Plasmodium falciparum PF3D7_1108500 (Succinate--CoA ligase)

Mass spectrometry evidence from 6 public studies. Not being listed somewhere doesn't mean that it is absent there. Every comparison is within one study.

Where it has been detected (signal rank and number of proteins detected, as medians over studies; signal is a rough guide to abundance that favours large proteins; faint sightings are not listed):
asexual blood stage (Plasmodium falciparum with Homo sapiens) — #990 of 5900 (1 study)
cultured cells — #820 of 3800 (2 studies, 440 to 1200)
stage V gametocytes — #700 of 2300 (1 study)
cultured cells (Plasmodium falciparum with Homo sapiens) — #960 of 2500 (1 study)
gametocytes — #1300 of 4300 (1 study)

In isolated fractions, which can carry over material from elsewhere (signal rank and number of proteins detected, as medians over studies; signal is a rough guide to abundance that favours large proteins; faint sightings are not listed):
gametocytes, 35-45% sucrose fraction — #300 of 1700 (1 study)
gametocytes, 45-60% sucrose fraction — #330 of 1700 (1 study)

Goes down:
GID2 knockout vs wild type — Plasmodium falciparum parasites in cultured human red blood cells, whole cell lysate — 2.2x (n=5)